## CD630_14940 – Transcriptional regulator, HTH-type, Clostridioides difficile [Q18C15]

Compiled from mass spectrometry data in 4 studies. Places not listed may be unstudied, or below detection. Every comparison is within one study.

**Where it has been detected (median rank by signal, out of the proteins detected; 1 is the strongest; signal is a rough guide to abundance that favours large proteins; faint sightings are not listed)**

- cultured cells  no. 320 of 1600 (3 studies, 240 to 560)
- cultured cells (Clostridioides difficile with Agathobacter rectalis)  no. 560 of 1700 (1 study)

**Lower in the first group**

- spores vs vegetative cells, in spores of Clostridioides difficile 630 vs vegetative cells of Clostridioides difficile 630 grown in culture: 3.9-fold (n=3)